== STAM binding protein-like 1 (Stambpl1) in Rattus norvegicus [A0A8I5ZXJ2] ==

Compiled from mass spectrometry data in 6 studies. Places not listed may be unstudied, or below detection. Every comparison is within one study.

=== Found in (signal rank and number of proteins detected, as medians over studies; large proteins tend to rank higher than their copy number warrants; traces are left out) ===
* thymus [#1400 of 3800 (1 study)]
* INS-1 cells [#3300 of 5000 (1 study)]
* INS-1E cells [#4800 of 10000 (1 study)]
* hippocampus [#4700 of 8500 (2 studies, 4100 to 5400)]

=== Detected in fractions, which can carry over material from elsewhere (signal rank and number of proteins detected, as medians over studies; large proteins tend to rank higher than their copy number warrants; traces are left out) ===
* INS-1E cells, nucleus [#2500 of 9300 (1 study)]

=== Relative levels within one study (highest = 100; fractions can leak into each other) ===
* fractions of INS-1E cells: nucleus 100, whole 33, membranes 19, cytoplasm 14

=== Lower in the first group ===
* angiotumoroids of primary rat breast tumor cells co-cultured with adipose-derived microvascular fragments in low-attachment culture vs spheroids of primary rat breast tumor cells grown in low-attachment culture; angiotumoroid (tumor cells plus microvascular fragments) vs tumor cell spheroid: 1.8x (n=4)

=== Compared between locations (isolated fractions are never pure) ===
* Rattus norvegicus INS-1E cells; cytoplasm vs total lysate: 3x lower (n=3)
* Rattus norvegicus INS-1E cells; membrane fraction vs total lysate: 2.1x lower (n=3)
* Rattus norvegicus INS-1E cells; nucleus vs total lysate: 2.9x higher (n=3)